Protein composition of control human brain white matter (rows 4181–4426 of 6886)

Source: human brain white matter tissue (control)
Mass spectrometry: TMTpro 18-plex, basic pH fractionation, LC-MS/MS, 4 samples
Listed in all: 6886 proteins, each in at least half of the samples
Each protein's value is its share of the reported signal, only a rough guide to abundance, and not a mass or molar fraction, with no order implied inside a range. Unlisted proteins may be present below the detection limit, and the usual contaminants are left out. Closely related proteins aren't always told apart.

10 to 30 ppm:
gene	protein_id	name
ABCA5	Q8WWZ7	Cholesterol transporter ABCA5
ABCC4	O15439	ATP-binding cassette sub-family C member 4
ABHD4	Q8TB40	(Lyso)-N-acylphosphatidylethanolamine lipase
ABL2	P42684	Tyrosine-protein kinase ABL2
ACE	A0A0A0MSN4	Angiotensin-converting enzyme
ACY3	Q96HD9	N-acyl-aromatic-L-amino acid amidohydrolase (carboxylate-forming)
ADPRS	Q9NX46	ADP-ribosylhydrolase ARH3
AGFG1	P52594	Arf-GAP domain and FG repeat-containing protein 1
AKR7A3	O95154	Aldo-keto reductase family 7 member A3
ALKBH4	Q9NXW9	Alpha-ketoglutarate-dependent dioxygenase alkB homolog 4
ALPL	P05186	Alkaline phosphatase, tissue-nonspecific isozyme
ALYREF	E9PB61	THO complex subunit 4
ANKLE2	Q86XL3	Ankyrin repeat and LEM domain-containing protein 2
ANPEP	P15144	Aminopeptidase N
APOA4	P06727	Apolipoprotein A-IV
APOC3	P02656	Apolipoprotein C-III
ARAP1	Q96P48	Arf-GAP with Rho-GAP domain, ANK repeat and PH domain-containing protein 1
ARHGEF9	B1AMR4	Collybistin
ARID1B	A0A3F2YNW7	AT-rich interactive domain-containing protein 1B
ARSA	P15289	Arylsulfatase A
BCAR1	P56945	Breast cancer anti-estrogen resistance protein 1
BLOC1S2	Q6QNY1	Biogenesis of lysosome-related organelles complex 1 subunit 2
BLTP2	Q14667	Bridge-like lipid transfer protein family member 2
C2CD4C	Q8TF44	C2 calcium-dependent domain-containing protein 4C
C2orf69	Q8N8R5	Mitochondrial protein C2orf69
C7orf25	Q9BPX7	UPF0415 protein C7orf25
C9orf72	A0A2R8Y5K2	Guanine nucleotide exchange C9orf72
CACNB1	Q02641	Voltage-dependent L-type calcium channel subunit beta-1
CBR4	Q8N4T8	3-oxoacyl-[acyl-carrier-protein] reductase
CBX3	Q13185	Chromobox protein homolog 3
CCDC124	Q96CT7	Coiled-coil domain-containing protein 124
CD2AP	Q9Y5K6	CD2-associated protein
CDC34	P49427	Ubiquitin-conjugating enzyme E2 R1
CDS1	Q92903	Phosphatidate cytidylyltransferase 1
CEP97	Q8IW35	Centrosomal protein of 97 kDa
CFD	P00746	Complement factor D
CHMP2B	A0A087WW88	Charged multivesicular body protein 2b
CHMP3	Q9Y3E7	Charged multivesicular body protein 3
CIB1	Q99828	Calcium and integrin-binding protein 1
CLCN7	P51798	H(+)/Cl(-) exchange transporter 7
CLPP	Q16740	ATP-dependent Clp protease proteolytic subunit, mitochondrial
COMMD2	Q86X83	COMM domain-containing protein 2
CSRP2	Q16527	Cysteine and glycine-rich protein 2
CYP51A1	Q16850	Lanosterol 14-alpha demethylase
CYTH3	O43739	Cytohesin-3
CZIB	Q9NWV4	CXXC motif containing zinc binding protein
DAGLB	Q8NCG7	Diacylglycerol lipase-beta
DDR1	A0A0G2JNZ7	Receptor protein-tyrosine kinase
DECR2	Q9NUI1	Peroxisomal 2,4-dienoyl-CoA reductase [(3E)-enoyl-CoA-producing]
DEPTOR	Q8TB45	DEP domain-containing mTOR-interacting protein
DHCR7	Q9UBM7	7-dehydrocholesterol reductase
DNAJC16	Q5TDG9	DnaJ homolog subfamily C member 16
DNAJC3	Q13217	DnaJ homolog subfamily C member 3
DNAJC30	Q96LL9	DnaJ homolog subfamily C member 30, mitochondrial
DNAL1	Q4LDG9	Dynein axonemal light chain 1
DOCK2	Q92608	Dedicator of cytokinesis protein 2
DSTYK	Q6XUX3	Dual serine/threonine and tyrosine protein kinase
DUS4L-BCAP29	A0A669KBH7	DUS4L-BCAP29 readthrough
DUSP23	Q9BVJ7	Dual specificity protein phosphatase 23
EIF2B2	P49770	Translation initiation factor eIF2B subunit beta
EIF2B5	Q13144	Translation initiation factor eIF2B subunit epsilon
ELAVL4	A0A494C0F8	ELAV-like protein
ERGIC2	A0A087WU02	Endoplasmic reticulum-Golgi intermediate compartment protein 2
FADS2	O95864	Acyl-CoA 6-desaturase
FAM124A	Q86V42	Protein FAM124A
FBL	P22087	rRNA 2'-O-methyltransferase fibrillarin
FBXO30	Q8TB52	F-box only protein 30
FDFT1	E9PNM1	Squalene synthase
FERRY3	Q9NQ89	Ferry endosomal RAB5 effector complex subunit 3
FNDC3A	Q9Y2H6	Fibronectin type-III domain-containing protein 3A
FPGT	O14772	Fucose-1-phosphate guanylyltransferase
GABARAPL1	F5GZY7	Gamma-aminobutyric acid receptor-associated protein-like 1
GDE1	Q9NZC3	Glycerophosphodiester phosphodiesterase 1
GEMIN4	I3L2C7	Gem-associated protein 4
GGT1	E7ET76	Glutathione hydrolase 1 proenzyme
GLMN	Q92990	Glomulin
GNA12	Q03113	Guanine nucleotide-binding protein subunit alpha-12
GPC5	P78333	Glypican-5
GRID1	Q9ULK0	Glutamate receptor ionotropic, delta-1
GTF2F2	P13984	General transcription factor IIF subunit 2
HABP4	Q5JVS0	Intracellular hyaluronan-binding protein 4
HARS2	A0A2R8Y5P7	Histidine--tRNA ligase
HCN1	O60741	Potassium/sodium hyperpolarization-activated cyclic nucleotide-gated channel 1
HDDC2	Q7Z4H3	5'-deoxynucleotidase HDDC2
HIF1AN	Q9NWT6	Hypoxia-inducible factor 1-alpha inhibitor
HLA-DRA	P01903	HLA class II histocompatibility antigen, DR alpha chain
IFIT1	P09914	Antiviral innate immune response effector IFIT1
IFT140	Q96RY7	Intraflagellar transport protein 140 homolog
INPP5F	Q9Y2H2	Phosphatidylinositide phosphatase SAC2
IPO11	F8WDV0	Importin-11
IRAK1	D3YTB5	Interleukin-1 receptor-associated kinase 1
JAKMIP1	Q96N16	Janus kinase and microtubule-interacting protein 1
JPH4	A0A087WWT0	Junctophilin
KCND3	Q9UK17	A-type voltage-gated potassium channel KCND3
KCNIP1	Q9NZI2	A-type potassium channel modulatory protein KCNIP1
KCTD4	Q8WVF5	BTB/POZ domain-containing protein KCTD4
KIAA0319L	E7EN73	Dyslexia-associated protein KIAA0319-like protein
KIAA1191	Q96A73	Putative monooxygenase p33MONOX
KIDINS220	A0A1W2PPB7	Kinase D-interacting substrate of 220 kDa
KLHL11	Q9NVR0	Kelch-like protein 11
LDHD	Q86WU2	Probable D-lactate dehydrogenase, mitochondrial
LIMA1	Q9UHB6	LIM domain and actin-binding protein 1
LMTK2	Q8IWU2	Serine/threonine-protein kinase LMTK2
LPIN1	Q14693	Phosphatidate phosphatase LPIN1
LRG1	P02750	Leucine-rich alpha-2-glycoprotein
LYRM4	Q9HD34	LYR motif-containing protein 4
MACROD2	A1Z1Q3	ADP-ribose glycohydrolase MACROD2
MAP2K3	P46734	Dual specificity mitogen-activated protein kinase kinase 3
MAP4K2	Q12851	Mitogen-activated protein kinase kinase kinase kinase 2
MAPK11	Q15759	Mitogen-activated protein kinase 11
MB21D2	Q8IYB1	Nucleotidyltransferase MB21D2
MGMT	B4DEE8	6-O-methylguanine-DNA methyltransferase
MICU3	Q86XE3	Calcium uptake protein 3, mitochondrial
MIEN1	Q9BRT3	Migration and invasion enhancer 1
MRPL11	Q9Y3B7	Large ribosomal subunit protein uL11m
MRPL22	Q9NWU5	Large ribosomal subunit protein uL22m
MRPL40	Q9NQ50	Large ribosomal subunit protein mL40
MRPS22	P82650	Small ribosomal subunit protein mS22
MRPS25	P82663	Small ribosomal subunit protein mS25
MRPS35	P82673	Small ribosomal subunit protein mS35
MSH6	P52701	DNA mismatch repair protein Msh6
MTA1	E7ESY4	Metastasis-associated protein MTA1
MTHFD1L	Q6UB35	Monofunctional C1-tetrahydrofolate synthase, mitochondrial
MTHFR	A0A286YFD0	Methylenetetrahydrofolate reductase
MTIF2	P46199	Translation initiation factor IF-2, mitochondrial
MTMR3	Q13615	Phosphatidylinositol-3,5-bisphosphate 3-phosphatase MTMR3
MTSS1	O43312	Protein MTSS 1
MYBBP1A	Q9BQG0	Myb-binding protein 1A
NAA25	Q14CX7	N-alpha-acetyltransferase 25, NatB auxiliary subunit
NEK1	Q96PY6	Serine/threonine-protein kinase Nek1
NHEJ1	Q9H9Q4	Non-homologous end-joining factor 1
NMNAT2	Q9BZQ4	Nicotinamide/nicotinic acid mononucleotide adenylyltransferase 2
NOP9	Q86U38	Nucleolar protein 9
NRP2	O60462	Neuropilin-2
NT5C3A	X6RM59	5'-nucleotidase
NUB1	Q9Y5A7	NEDD8 ultimate buster 1
NUP107	P57740	Nuclear pore complex protein Nup107
NUP188	Q5SRE5	Nucleoporin NUP188
NUP85	Q9BW27	Nuclear pore complex protein Nup85
OLFM3	Q96PB7	Noelin-3
OSBPL11	Q9BXB4	Oxysterol-binding protein-related protein 11
OXA1L	Q15070	Mitochondrial inner membrane protein OXA1L
PAK5	Q9P286	Serine/threonine-protein kinase PAK 5
PBRM1	Q86U86	Protein polybromo-1
PDXDC1	Q6P996	Pyridoxal-dependent decarboxylase domain-containing protein 1
PHIP	Q8WWQ0	PH-interacting protein
PHKG1	F6VCX5	Phosphorylase kinase
PI16	Q6UXB8	Peptidase inhibitor 16
PIGO	Q8TEQ8	GPI ethanolamine phosphate transferase 3, catalytic subunit
PIK3C2B	F5GWN5	Phosphatidylinositol-4-phosphate 3-kinase
PISD	Q9UG56	Phosphatidylserine decarboxylase proenzyme, mitochondrial
PLIN4	Q96Q06	Perilipin-4
POLR2D	O15514	DNA-directed RNA polymerase II subunit RPB4
PPEF1	O14829	Serine/threonine-protein phosphatase with EF-hands 1
PPFIBP2	Q8ND30	Liprin-beta-2
PPM1L	Q5SGD2	Protein phosphatase 1L
PPP1CC	P36873	Serine/threonine-protein phosphatase PP1-gamma catalytic subunit
PPP1R12B	O60237	Protein phosphatase 1 regulatory subunit 12B
PPP1R14C	Q8TAE6	Protein phosphatase 1 regulatory subunit 14C
PPP2R2B	Q00005	Serine/threonine-protein phosphatase 2A 55 kDa regulatory subunit B beta isoform
PPP3CC	P48454	Serine/threonine-protein phosphatase 2B catalytic subunit gamma isoform
PPP4R4	Q6NUP7	Serine/threonine-protein phosphatase 4 regulatory subunit 4
PPP6R1	Q9UPN7	Serine/threonine-protein phosphatase 6 regulatory subunit 1
PRCP	P42785	Lysosomal Pro-X carboxypeptidase
PREB	Q9HCU5	Guanine nucleotide-exchange factor SEC12
PRR18	Q8N4B5	Proline-rich protein 18
PSMB7	Q99436	Proteasome subunit beta type-7
PTPRG	P23470	Receptor-type tyrosine-protein phosphatase gamma
PTPRK	Q15262	Receptor-type tyrosine-protein phosphatase kappa
PVR	A0A0A0MSA9	Poliovirus receptor
PYM1	Q9BRP8	Partner of Y14 and mago
RAB13	P51153	Ras-related protein Rab-13
RAB24	Q969Q5	Ras-related protein Rab-24
RAB27A	P51159	Ras-related protein Rab-27A
RAB28	P51157	Ras-related protein Rab-28
RAB33B	A0A494C0Z5	Ras-related protein Rab-33B
RAB6D	Q53S08	Ras-related protein Rab-6D
RABEP2	Q9H5N1	Rab GTPase-binding effector protein 2
RBM10	P98175	RNA-binding protein 10
RETREG3	Q86VR2	Reticulophagy regulator 3
REXO2	Q9Y3B8	Oligoribonuclease, mitochondrial
ROBO2	F8W703	Roundabout homolog 2
RPL29	A0A3B3ITT5	60S ribosomal protein L29
RPS6KC1	Q96S38	Ribosomal protein S6 kinase delta-1
SARDH	Q9UL12	Sarcosine dehydrogenase, mitochondrial
SART1	O43290	U4/U6.U5 tri-snRNP-associated protein 1
SEC24A	O95486	Protein transport protein Sec24A
SEMA4B	Q9NPR2	Semaphorin-4B
SEZ6L2	A0A087WYL5	Seizure 6-like protein 2
SF3A2	Q15428	Splicing factor 3A subunit 2
SH3BP1	Q9Y3L3	SH3 domain-binding protein 1
SIN3A	Q96ST3	Paired amphipathic helix protein Sin3a
SLC12A9	Q9BXP2	Solute carrier family 12 member 9
SLC16A7	O60669	Monocarboxylate transporter 2
SLC25A51	Q9H1U9	Mitochondrial nicotinamide adenine dinucleotide transporter SLC25A51
SLC35A4	L0R6Q1	SLC35A4 upstream open reading frame protein
SLC39A6	Q13433	Zinc transporter ZIP6
SLC6A7	Q99884	Sodium-dependent proline transporter
SMG5	Q9UPR3	Nonsense-mediated mRNA decay factor SMG5
SMG9	Q9H0W8	Nonsense-mediated mRNA decay factor SMG9
SMN1	Q16637	Survival motor neuron protein
SMPD4	Q9NXE4	Sphingomyelin phosphodiesterase 4
SNAPIN	O95295	SNARE-associated protein Snapin
SNRNP40	Q96DI7	U5 small nuclear ribonucleoprotein 40 kDa protein
SNRPG	P62308	Small nuclear ribonucleoprotein G
SNX19	Q92543	Sorting nexin-19
SORCS1	Q8WY21	VPS10 domain-containing receptor SorCS1
SPOCK1	Q08629	Testican-1
SSH1	Q8WYL5	Protein phosphatase Slingshot homolog 1
SSH3	Q8TE77	Protein phosphatase Slingshot homolog 3
STAT6	A0A1W2PNW1	Signal transducer and activator of transcription
SUN2	Q9UH99	SUN domain-containing protein 2
SURF1	Q15526	Surfeit locus protein 1
SYTL4	Q96C24	Synaptotagmin-like protein 4
TAX1BP3	O14907	Tax1-binding protein 3
TCERG1	O14776	Transcription elongation regulator 1
TGFB1I1	O43294	Transforming growth factor beta-1-induced transcript 1 protein
THOC2	Q8NI27	THO complex subunit 2
THOC5	Q13769	THO complex subunit 5
TMEM109	Q9BVC6	Voltage-gated monoatomic cation channel TMEM109
TMEM177	Q53S58	Transmembrane protein 177
TMEM205	Q6UW68	Transmembrane protein 205
TMEM230	A0A087WTT2	Transmembrane protein 230
TMEM68	Q96MH6	DGAT1/2-independent enzyme synthesizing storage lipids
TOMM34	Q15785	Mitochondrial import receptor subunit TOM34
TOMM40L	Q969M1	Mitochondrial import receptor subunit TOM40B
TOP3B	H0Y6W0	DNA topoisomerase
TP53I3	Q53FA7	Quinone oxidoreductase PIG3
TRAPPC12	Q8WVT3	Trafficking protein particle complex subunit 12
TTC9C	E9PKV8	Tetratricopeptide repeat protein 9C
TYK2	E9PM19	Tyrosine-protein kinase
TYRO3	Q06418	Tyrosine-protein kinase receptor TYRO3
UCHL3	A0A087WTB8	Ubiquitin carboxyl-terminal hydrolase
USE1	G8JLK1	USE1-like protein
VAMP7	P51809	Vesicle-associated membrane protein 7
WASF2	Q9Y6W5	Actin-binding protein WASF2
WDR5	P61964	WD repeat-containing protein 5
WDR81	Q562E7	WD repeat-containing protein 81
WRNIP1	Q96S55	ATPase WRNIP1
WTAP	Q15007	Pre-mRNA-splicing regulator WTAP
XKR6	Q5GH73	XK-related protein 6
YTHDC2	Q9H6S0	3'-5' RNA helicase YTHDC2
ZDHHC20	Q5W0Z9	Palmitoyltransferase ZDHHC20
ZFYVE21	Q9BQ24	Zinc finger FYVE domain-containing protein 21
ZNF207	X6R4W8	BUB3-interacting and GLEBS motif-containing protein ZNF207
ZPR1	H7C0E5	Zinc finger protein ZPR1